# Pseudomonas putida PP_2874 (Uncharacterized protein) [Q88IX5]

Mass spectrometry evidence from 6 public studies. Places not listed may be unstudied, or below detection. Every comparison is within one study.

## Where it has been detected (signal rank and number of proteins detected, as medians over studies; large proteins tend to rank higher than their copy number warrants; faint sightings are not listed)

cultured cells | no. 1200 of 2000 (5 studies, 730 to 1300)

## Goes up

p-coumarate added to D-alanine and L-malate vs D-alanine and L-malate alone [engineered Pseudomonas putida KT2440 strain grown in M9 minimal medium]: 2.1× (n=3)
evolved strain LSM1 vs parental strain JE3692, both in glucose minimal medium [cells of engineered Pseudomonas putida KT2440 strains]: 7× (n=4)

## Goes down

L-malate added to D-alanine vs D-alanine alone [engineered Pseudomonas putida KT2440 strain grown in M9 minimal medium]: 3.3× (n=3)
evolved strain LSM1 vs parental strain JE3692, both in high sugar mixture medium [cells of engineered Pseudomonas putida KT2440 strains]: 5.3× (n=4)
high sugar mixture vs glucose minimal medium, evolved strain LSM1 [cells of engineered Pseudomonas putida KT2440 strains]: 4× (n=4)
48 h vs 8 h in deepwell plates [Pseudomonas putida KT2440 engineered strain 2595]: quantified only in deepwell 8 h (n=3)
24 h vs 8 h in tubes [Pseudomonas putida KT2440 engineered strain 2595]: 3.6× (n=3)
48 h vs 8 h in tubes [Pseudomonas putida KT2440 engineered strain 2595]: quantified only in tube 8 h (n=3)